# Plasmodium falciparum PF3D7_0815700, Ubiquitin

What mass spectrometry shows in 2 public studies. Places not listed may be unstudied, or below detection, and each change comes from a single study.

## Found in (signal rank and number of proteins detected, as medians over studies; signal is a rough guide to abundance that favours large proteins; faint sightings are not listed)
  gametocytes [no. 1900 of 4300 (1 study)]
  cultured cells [no. 2400 of 3800 (2 studies, 2300 to 2500)]

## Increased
  Plasmodium falciparum gametocytes in cultured human red blood cells; GD1 knockout vs wild type, day 5: 1.6× (n=5)